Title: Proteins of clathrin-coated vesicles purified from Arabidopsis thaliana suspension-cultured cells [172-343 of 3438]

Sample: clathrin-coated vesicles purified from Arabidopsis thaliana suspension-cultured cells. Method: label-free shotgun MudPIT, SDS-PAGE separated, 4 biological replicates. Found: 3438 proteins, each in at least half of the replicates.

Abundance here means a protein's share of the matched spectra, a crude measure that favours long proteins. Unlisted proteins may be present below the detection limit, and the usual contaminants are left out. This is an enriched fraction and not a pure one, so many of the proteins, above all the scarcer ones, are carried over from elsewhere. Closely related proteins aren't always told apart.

gene	protein_name	share (%)	found_in	known_location
SYP121	Syntaxin-121	0.11	4/4	cell membrane and Golgi
RPS18A	Small ribosomal subunit protein uS13z/uS13y/uS13x	0.11	4/4	cytoplasm
RPS4B	Small ribosomal subunit protein eS4y	0.11	2/4	cytoplasm
LTA3	Dihydrolipoyllysine-residue acetyltransferase component 1 of pyruvate dehydrogenase complex, mitochondrial	0.1	4/4	mitochondrion
TET8	Tetraspanin-8	0.1	4/4	membrane
RAN1	GTP-binding nuclear protein Ran-1	0.1	4/4	nucleus
ASP1	Aspartate aminotransferase, mitochondrial	0.1	4/4	mitochondrion
PTI11	PTI1-like tyrosine-protein kinase 1	0.1	4/4	cell membrane
RPL19A	Large ribosomal subunit protein eL19x	0.1	4/4	
At4g34450	Coatomer subunit gamma	0.1	4/4	cytoplasm and Golgi
At2g25800	Protein of unknown function (DUF810)	0.1	4/4	
At3g25290	Cytochrome b561 and DOMON domain-containing protein At3g25290	0.1	4/4	membrane
VHA-D	V-type proton ATPase subunit D	0.097	4/4	vacuole
PRP8A	Pre-mRNA-processing-splicing factor 8A	0.097	4/4	nucleus
AT5G42090.1	Lung seven transmembrane receptor family protein	0.097	4/4	
STP4	Sugar transport protein 4	0.096	4/4	cell membrane
TIF3A1	Eukaryotic translation initiation factor 3 subunit A	0.096	4/4	cytoplasm
RPL13AA	Large ribosomal subunit protein uL13z	0.096	4/4	
RPL13AB	Large ribosomal subunit protein uL13y	0.095	4/4	
AGD5	ADP-ribosylation factor GTPase-activating protein AGD5	0.095	4/4	Golgi and endosome
RPN9B	26S proteasome non-ATPase regulatory subunit 13 homolog B	0.094	4/4	
At3g02650	Small ribosomal subunit protein mS80 (rPPR6)	0.093	4/4	mitochondrion
SYP61	Syntaxin-61	0.093	4/4	Golgi and prevacuolar compartment membrane
SEC13B	Protein transport protein SEC13 homolog B	0.093	4/4	Golgi and endoplasmic reticulum
ASP2	Aspartate aminotransferase, cytoplasmic isozyme 1	0.093	4/4	cytoplasm
RPN11	26S proteasome non-ATPase regulatory subunit 14 homolog	0.091	4/4	
SCAMP4	Secretory carrier-associated membrane protein 4	0.091	4/4	cell membrane and cytoplasmic vesicle
TUBB1	Tubulin beta-1 chain	0.091	4/4	cytoplasm and cytoskeleton
ACT2	Actin-2	0.091	3/4	cytoplasm and cytoskeleton
ENO3	Cytosolic enolase 3	0.091	4/4	cytoplasm and nucleus
RPL23AB	Large ribosomal subunit protein uL23y	0.09	4/4	
RABA1C	Ras-related protein RABA1c	0.09	4/4	cell membrane
CICDH	Cytosolic isocitrate dehydrogenase [NADP]	0.089	4/4	cytoplasm and cytosol
RPP2B	Large ribosomal subunit protein P2y	0.089	3/4	
AT3G54200.1	Late embryogenesis abundant (LEA) hydroxyproline-rich glycoprotein family	0.089	4/4	
FER	Receptor-like protein kinase FERONIA	0.089	4/4	cell membrane
PAT13	Probable protein S-acyltransferase 13	0.088	4/4	cell membrane and cytoplasmic vesicle membrane
HSP70-3	Heat shock 70 kDa protein 3	0.088	4/4	cytoplasm and nucleus
UGT80A2	Sterol 3-beta-glucosyltransferase UGT80A2	0.087	4/4	
At2g07360	SH3 domain-containing protein	0.087	4/4	
RPL10A	Large ribosomal subunit protein uL16z	0.087	4/4	cytoplasm and nucleus
APX1	L-ascorbate peroxidase 1, cytosolic	0.087	4/4	cytoplasm
RPT2B	26S proteasome regulatory subunit 4 homolog B	0.087	3/4	cytoplasm and nucleus
AT5G59840.1	Ras-related small GTP-binding family protein	0.085	3/4	
RPT2A	26S proteasome regulatory subunit 4 homolog A	0.085	3/4	cytoplasm and p-body
At1g54220	Dihydrolipoyllysine-residue acetyltransferase component 3 of pyruvate dehydrogenase complex, mitochondrial	0.085	4/4	mitochondrion
RPL3A	Large ribosomal subunit protein uL3c	0.084	4/4	plastid and chloroplast
At5g22140	FAD/NAD(P)-binding oxidoreductase family protein	0.084	4/4	
RPL26A	Large ribosomal subunit protein uL24z	0.084	4/4	
RPL7C	Large ribosomal subunit protein uL30x	0.083	4/4	
NAA15	N-terminal acetyltransferase A complex auxiliary subunit NAA15	0.083	4/4	
At3g17420	Probable receptor-like protein kinase At3g17420	0.083	4/4	cell membrane
HSP70-2	Heat shock 70 kDa protein 2	0.083	4/4	cytoplasm and cytosol
AT1G24560.1	unknown protein	0.083	4/4	
LPD1	Dihydrolipoyl dehydrogenase 1, chloroplastic	0.08	4/4	plastid and chloroplast
HERK1	Receptor-like protein kinase HERK 1	0.08	4/4	cell membrane
BSK7	Serine/threonine-protein kinase BSK7	0.079	4/4	cell membrane
RPL15A/RPL15B	Large ribosomal subunit protein eL15z	0.079	4/4	
ABCA10	ABC transporter A family member 10	0.079	3/4	membrane
CLO	110 kDa U5 small nuclear ribonucleoprotein component CLO	0.079	4/4	nucleus
RIN1	RuvB-like protein 1	0.079	4/4	nucleus
NCL	Sodium/calcium exchanger NCL	0.078	3/4	cell membrane and vacuole
PGK3	Phosphoglycerate kinase 3, cytosolic	0.078	4/4	cytoplasm
TMK4	Receptor-like kinase TMK4	0.077	4/4	membrane
APA1	Aspartic proteinase A1	0.076	4/4	vacuole
SUB	Protein STRUBBELIG	0.076	4/4	cell membrane and cell junction
RPS15AA	Small ribosomal subunit protein uS8z/uS8w	0.076	4/4	cytoplasm
At1g07660	Histone H4	0.076	3/4	nucleus and chromosome
At3g02200	Proteasome component (PCI) domain protein	0.076	4/4	
At5g25040	Probable folate-biopterin transporter 5	0.075	4/4	membrane
At5g16590	Probable inactive receptor kinase At5g16590	0.075	4/4	cell membrane
PAP9	Probable inactive purple acid phosphatase 9	0.075	4/4	secreted
RABC1	Ras-related protein RABC1	0.075	4/4	cell membrane
At5g67130	PI-PLC X domain-containing protein At5g67130	0.073	4/4	cell membrane
GRF1	14-3-3-like protein GF14 chi	0.073	4/4	nucleus and cytoplasm
RH37/RH11/RH52	DEAD-box ATP-dependent RNA helicase 37	0.073	4/4	
AT5G48450.1	SKU5 similar 3	0.073	4/4	
FMT	Clustered mitochondria protein	0.073	4/4	cytoplasm
ILA	Protein ILITYHIA	0.073	3/4	
DBP	Remorin	0.073	4/4	
SKS1	Monocopper oxidase-like protein SKS1	0.072	4/4	cell membrane
HIPL2	HIPL2 protein	0.071	4/4	cell membrane
At3g05280	Integral membrane Yip1 family protein	0.071	4/4	
RKL1	Probable inactive receptor kinase At1g48480	0.07	4/4	cell membrane
At5g24710	Transducin/WD40 repeat-like superfamily protein	0.07	3/4	
ACX4	Acyl-coenzyme A oxidase 4, peroxisomal	0.07	4/4	glyoxysome and peroxisome
At2g25270	unknown protein	0.069	3/4	
At1g11330	G-type lectin S-receptor-like serine/threonine-protein kinase At1g11330	0.069	4/4	cell membrane
PIP2-7	Aquaporin PIP2-7	0.069	3/4	cell membrane
At1g75680	Endoglucanase 10	0.069	4/4	secreted
VSR3	Vacuolar-sorting receptor 3	0.069	4/4	membrane and Golgi
At1g66250	Glucan endo-1,3-beta-glucosidase 2	0.068	4/4	cell membrane
RPN10	26S proteasome non-ATPase regulatory subunit 4 homolog	0.068	4/4	
STY13	Serine/threonine-protein kinase STY13	0.068	4/4	
At1g56110	homolog of nucleolar protein NOP56	0.068	3/4	
At5g15980	Small ribosomal subunit protein mS81 (rPPR8)	0.068	4/4	mitochondrion
RABH1B	Ras-related protein RABH1b	0.067	4/4	Golgi and cytoplasm
At1g16870	mitochondrial 28S ribosomal protein S29-related	0.067	4/4	
At3g61260	Uncharacterized protein At3g61260	0.067	4/4	cell membrane
At1g50920	Nucleolar GTP-binding protein 1	0.067	4/4	nucleus and nucleolus
SEC31B	Protein transport protein SEC31 homolog B	0.067	4/4	Golgi and endoplasmic reticulum
FQR1	NAD(P)H dehydrogenase (quinone) FQR1	0.067	4/4	cell membrane
At3g02740	Eukaryotic aspartyl protease family protein	0.067	4/4	
SUC1	Sucrose transport protein SUC1	0.066	3/4	membrane
At3g44150	unknown protein	0.066	4/4	
RPN7	26S proteasome non-ATPase regulatory subunit 6 homolog	0.065	4/4	
HSP90-3/HSP90-2	Heat shock protein 90-3	0.065	3/4	cytoplasm
RPL27AB	Large ribosomal subunit protein uL15y	0.065	4/4	
SAR1B	Small COPII coat GTPase SAR1B	0.065	4/4	endoplasmic reticulum and Golgi
At1g61900	Uncharacterized GPI-anchored protein At1g61900	0.065	3/4	cell membrane
COBL7	COBRA-like protein 7	0.064	4/4	cell membrane
RPS17B	Small ribosomal subunit protein eS17y	0.062	2/4	
At1g22280	Probable protein phosphatase 2C 9	0.062	4/4	nucleus
SEC16B	Protein transport protein SEC16B homolog	0.061	3/4	Golgi and endoplasmic reticulum
CAND7	Protein CANDIDATE G-PROTEIN COUPLED RECEPTOR 7	0.061	3/4	membrane
IMK2	Probably inactive leucine-rich repeat receptor-like protein kinase IMK2	0.061	3/4	cell membrane
PATROL1	Protein unc-13 homolog	0.061	4/4	cytoplasm and cell membrane
RPS16A/RPS16C	Small ribosomal subunit protein uS9z	0.061	3/4	
FBA8	Fructose-bisphosphate aldolase 8, cytosolic	0.061	4/4	cytoplasm and cytosol
GDPDL3	Glycerophosphodiester phosphodiesterase GDPDL3	0.061	4/4	cell membrane
KEU	SNARE-interacting protein KEULE	0.06	4/4	cytoplasm and membrane
MDH2	Malate dehydrogenase 2, cytoplasmic	0.06	4/4	cytoplasm
ECH	Golgi apparatus membrane protein-like protein ECHIDNA	0.06	3/4	Golgi and early endosome membrane
At1g48210	Protein kinase superfamily protein	0.06	4/4	
RPS7C	Small ribosomal subunit protein eS7x	0.059	4/4	
RLP4	Receptor-like protein 4	0.059	4/4	cell membrane
SYP22	Syntaxin-22	0.059	4/4	prevacuolar compartment membrane and vacuole
FLA1	Fasciclin-like arabinogalactan protein 1	0.059	4/4	secreted and extracellular space
SCAMP3	Secretory carrier-associated membrane protein 3	0.059	4/4	cell membrane and cytoplasmic vesicle
SH3P3	SH3 domain-containing protein 3	0.059	4/4	cytoplasmic vesicle and clathrin-coated vesicle
RPS7A	Small ribosomal subunit protein eS7z	0.059	4/4	
RPS19A	Small ribosomal subunit protein eS19z	0.058	3/4	
SYP43	Syntaxin-43	0.058	3/4	Golgi
ABCC1	ABC transporter C family member 1	0.058	3/4	vacuole
CTIMC	Triosephosphate isomerase, cytosolic	0.058	4/4	cytoplasm and mitochondrion
At3g63260	Protein kinase superfamily protein	0.057	4/4	
RPS2B	Small ribosomal subunit protein uS5y/uS5u/uS5v	0.057	2/4	
SCYL2A	SCY1-like protein 2 A	0.057	4/4	Golgi and prevacuolar compartment membrane
ATJ2	Chaperone protein dnaJ 2	0.056	4/4	membrane
At5g42100	Glucan endo-1,3-beta-glucosidase 10	0.056	4/4	cell membrane and cell junction
BRR2A	DExH-box ATP-dependent RNA helicase DExH12	0.056	2/4	nucleus
E1 ALPHA	Pyruvate dehydrogenase E1 component subunit alpha-1, mitochondrial	0.056	4/4	mitochondrion
RPL17B	Large ribosomal subunit protein uL22y	0.055	3/4	
At5g58480	Glucan endo-1,3-beta-glucosidase 9	0.055	3/4	secreted and cell wall
RPL27C	Large ribosomal subunit protein eL27x	0.055	3/4	
AT5G43100.1	Eukaryotic aspartyl protease family protein	0.055	4/4	
PDLP6	Plasmodesmata-located protein 6	0.055	4/4	cell membrane and cell junction
MPPbeta	Probable mitochondrial-processing peptidase subunit beta, mitochondrial	0.054	4/4	mitochondrion
PRS4	Ribose-phosphate pyrophosphokinase 4	0.054	4/4	
RPL23A	Large ribosomal subunit protein uL14x/uL14z/uL14y	0.054	3/4	
At5g11890	FUNCTIONS IN: molecular_function unknown	0.054	4/4	
LYM2	LysM domain-containing GPI-anchored protein 2	0.054	4/4	cell membrane
STP1	Sugar transport protein 1	0.054	4/4	cell membrane
RPL7AA	Large ribosomal subunit protein eL8z	0.054	4/4	
TIF3F1	Eukaryotic translation initiation factor 3 subunit F	0.054	4/4	cytoplasm
CHER1	Choline transporter protein 1	0.054	4/4	early endosome membrane and Golgi
AT3G50590.1	Transducin/WD40 repeat-like superfamily protein	0.054	4/4	
RH11	DEAD-box ATP-dependent RNA helicase 11	0.054	2/4	
RPS2A/RPS2B	Small ribosomal subunit protein uS5z	0.054	3/4	
GRF5	14-3-3-like protein GF14 upsilon	0.054	4/4	cytoplasm and nucleus
PDLP1	Plasmodesmata-located protein 1	0.054	4/4	cell membrane and cell junction
FIB2/FIB1	rRNA 2'-O-methyltransferase fibrillarin 2	0.054	4/4	nucleus and nucleolus
SYP42	Syntaxin-42	0.054	4/4	Golgi
RPS4A/RPS4B	Small ribosomal subunit protein eS4z	0.054	3/4	cytoplasm
PDH-E1 ALPHA	Pyruvate dehydrogenase E1 component subunit alpha-3, chloroplastic	0.054	4/4	plastid and chloroplast
RPP0C	Large ribosomal subunit protein uL10x	0.053	3/4	
At1g05150	Uncharacterized TPR repeat-containing protein At1g05150	0.053	3/4	
RPL10AB	Large ribosomal subunit protein uL1y	0.053	4/4	
RPS23B	Small ribosomal subunit protein uS12y	0.053	4/4	
At5g26710	Glutamate--tRNA ligase, cytoplasmic	0.053	4/4	cytoplasm and cytosol
At1g52780	Protein of unknown function (DUF2921)	0.053	3/4	
At2g45010	PLAC8 family protein	0.053	4/4	